Title: PCBD1 (Pterin-4 alpha-carbinolamine dehydratase 1) in Chlorocebus sabaeus

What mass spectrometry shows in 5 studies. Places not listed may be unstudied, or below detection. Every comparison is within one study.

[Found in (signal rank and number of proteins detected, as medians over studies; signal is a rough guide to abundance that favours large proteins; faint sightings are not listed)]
COS-7 cells | rank 480 of 7900 (1 study)
Vero E6 cells (Chlorocebus sabaeus with Severe acute respiratory syndrome coronavirus 2) | rank 1100 of 4300 (4 studies, 580 to 4100)
Vero E6 cells | rank 2900 of 6100 (1 study)

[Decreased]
SARS-CoV-2 infection (24 h) vs mock — Vero E6 African green monkey kidney cells — 1.8× (n=3)